Caenorhabditis elegans Small ribosomal subunit protein uS19 (rps-15)

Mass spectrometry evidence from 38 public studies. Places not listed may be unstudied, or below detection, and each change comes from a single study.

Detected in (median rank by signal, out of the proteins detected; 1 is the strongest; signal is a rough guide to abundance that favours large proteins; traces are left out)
* gravid adult; no. 36 of 3400 (1 study)
* gonad; no. 73 of 2500 (1 study)
* adult worm; no. 78 of 2100 (1 study)
* larva; no. 110 of 3300 (1 study)
* whole organism; no. 130 of 3800 (7 studies, 43 to 1500)
* embryo; no. 95 of 1900 (1 study)
* intestine; no. 110 of 2100 (1 study)
* germline; no. 67 of 720 (1 study)
* whole body; no. 210 of 4900 (10 studies, middle half 140 to 400)
* whole animal; no. 210 of 4300 (5 studies, 22 to 320)
* whole worm; no. 160 of 1400 (1 study)
* dauer larva; no. 250 of 3100 (1 study)
* young adult; no. 260 of 3000 (4 studies, 63 to 420)
* L4 larva; no. 770 of 3800 (2 studies, 86 to 1500)

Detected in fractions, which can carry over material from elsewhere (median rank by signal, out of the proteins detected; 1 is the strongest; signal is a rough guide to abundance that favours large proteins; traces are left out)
* whole animal, polysomes; no. 42 of 2900 (1 study)
* whole animal, insoluble fraction; no. 80 of 3900 (1 study)
* whole-animal lysate, insoluble fraction; no. 69 of 2700 (1 study)
* whole-animal lysate, soluble fraction; no. 180 of 4000 (1 study)
* larva, soluble fraction; no. 89 of 790 (1 study)
* L4 larva, mitochondria; no. 790 of 5900 (1 study)

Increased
* added Hsp16.2 vs no added chaperone — insoluble fraction of lysate from non-synchronized hsp-17 deletion Caenorhabditis elegans heated at 37 °C — 3.2x (n=4)

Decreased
* adult day 10 vs adult day 1 — single whole adult Caenorhabditis elegans worms — 2.5x (n=10)
* adult day 5 vs adult day 1 — single whole adult Caenorhabditis elegans worms — 3.4x (n=11)
* added Hsp17 vs no added chaperone — soluble fraction of lysate from non-synchronized hsp-17 deletion Caenorhabditis elegans heated at 37 °C — 1.6x (n=4)
* added Sip1 vs no added chaperone — insoluble fraction of lysate from non-synchronized hsp-17 deletion Caenorhabditis elegans heated at 37 °C — 1.6x (n=4)
* day 5 vs day 1 of adulthood, wild type — whole adult C. elegans worms — 2.4x (n=4)
* day 15 vs day 1 of adulthood, wild type — whole adult C. elegans worms — 3.1x (n=4)
* adult day 12 vs adult day 2, both control RNAi — whole adult Caenorhabditis elegans worms fed E. coli HT115 — 1.9x (n=5)
* metformin (100 mM) vs untreated, in wild-type worms — whole wild-type Caenorhabditis elegans worms grown on E. coli — 1.5x (n=3)

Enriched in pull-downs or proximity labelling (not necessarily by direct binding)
* gld-1::gfp mRNA pulldown vs no-target control — RNA pull-downs from UV-crosslinked young adult Caenorhabditis elegans lysates — 4x (n=3)
* TurboID::PRG-1 pull-down vs TurboID::PIE-1 3'UTR control — TurboID proximity-labelling pull-downs from adult Caenorhabditis elegans — 2.4x (n=3)
* TurboID::NPP-14 pull-down vs TurboID::PIE-1 3'UTR control — TurboID proximity-labelling pull-downs from adult Caenorhabditis elegans — 3.6x (n=3)
* UV-crosslinked vs non-crosslinked oligo(dT) capture, wild type — oligo(dT) pull-downs from young adult wild-type Caenorhabditis elegans worms — 7.7x (n=2)